# Myosin-specific chaperone UNC, putative (PF3D7_1420200) in Plasmodium falciparum

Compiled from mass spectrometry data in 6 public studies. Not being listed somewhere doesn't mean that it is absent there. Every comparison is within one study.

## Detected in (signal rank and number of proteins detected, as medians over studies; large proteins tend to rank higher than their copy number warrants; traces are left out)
asexual blood stage (Plasmodium falciparum with Homo sapiens); no. 1800 of 5900 (1 study)
stage V gametocytes; no. 1200 of 2300 (1 study)
cultured cells; no. 1700 of 3900 (2 studies, 1200 to 2300)
gametocytes; no. 2300 of 4300 (1 study)

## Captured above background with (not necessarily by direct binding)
SPM3-BirA*-GFP pull-down vs parental control pull-down, in streptavidin pull-downs from Plasmodium falciparum 3D7-iGP stage III gametocytes grown in human erythrocytes: 2.7x (n=3)
PfSAMS-GFP-BirA pull-down vs wild-type NF54 control pull-down, in streptavidin pull-downs from schizont-stage Plasmodium falciparum NF54 parasites cultured in human erythrocytes: quantified only in PfSAMS BioID (n=3)